Phospholipid species in human neuroblastoma CHLA-136 cells

These are lipid measurements from CHLA-136, a human neuroblastoma cell line; neuroblastoma arises from immature cells of the sympathetic nervous system in young children. The work investigates endoplasmic reticulum-mitochondria contact sites, where lipids such as phosphatidylserine move to mitochondria and are converted to phosphatidylethanolamine, in relation to multidrug resistance. Cells were grown in IMDM with 10% fetal bovine serum, and Bligh-Dyer extracts were run by reversed-phase LC-QTOF in negative ion mode.

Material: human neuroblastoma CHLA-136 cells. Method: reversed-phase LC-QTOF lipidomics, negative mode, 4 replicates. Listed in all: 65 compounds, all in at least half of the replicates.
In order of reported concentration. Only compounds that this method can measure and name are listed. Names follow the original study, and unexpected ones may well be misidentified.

| Rank | Metabolite |
| --- | --- |
| 1 | PC 34:1 |
| 2 | PC 32:1 |
| 3 | PC 32:0 |
| 4 | PC 36:1 |
| 5 | PC 36:2 |
| 6 | PC 34:2 |
| 7 | PE 38:4 |
| 8 | PC 34:0 |
| 9 | PE 38:3 |
| 10 | PE 36:2 |
| 11 | PC 30:1 |
| 12 | PC 36:3 |
| 13 | PC 38:5 |
| 14 | PC 36:4 |
| 15 | PE 34:1 |
| 16 | PE 40:4 |
| 17 | PE 32:0 |
| 18 | PC 38:3 |
| 19 | PC 38:6 |
| 20 | PC 38:4 |
| 21 | PE 40:6 |
| 22 | PC 40:7 |
| 23 | PE 40:5 |
| 24 | PC 38:2 |
| 25 | PE 40:7 |
| 26 | PE 38:6 |
| 27 | PC 40:4 |
| 28 | PC 38:1 |
| 29 | PE 38:2 |
| 30 | PE 36:4 |
| 31 | PE 34:2 |
| 32 | PE 36:1 |
| 33 | PE 34:0 |
| 34 | PI 38:4 |
| 35 | PI 38:3 |
| 36 | PE 38:5 |
| 37 | PI 38:5 |
| 38 | PE 32:1 |
| 39 | LPC 16:0 |
| 40 | PE 36:3 |
| 41 | PC 42:4 |
| 42 | LPC 18:1 |
| 43 | LPE 18:0 |
| 44 | LPE O-18:1 |
| 45 | PI 36:4 |
| 46 | PI 40:5 |
| 47 | PE 38:1 |
| 48 | PI 38:2 |
| 49 | PI 34:1 |
| 50 | PI 36:3 |
| 51 | PI 36:2 |
| 52 | LPE O-18:2 |
| 53 | PI 40:4 |
| 54 | LPE O-20:1 |
| 55 | LPE 18:1 |
| 56 | PI 38:6 |
| 57 | PI 40:7 |
| 58 | LPE 20:0 |
| 59 | LPE 16:0 |
| 60 | PI 36:1 |
| 61 | PI 34:2 |
| 62 | LPE 20:1 |
| 63 | PI 36:5 |
| 64 | LPI 18:0 |
| 65 | PI 34:3 |

PC 34:1 ranks first, followed by PC 32:1 and the saturated PC 32:0. PE 38:4 heads the ethanolamine lipids and PI 38:4 the inositol lipids. Species are reported by summed carbons and double bonds.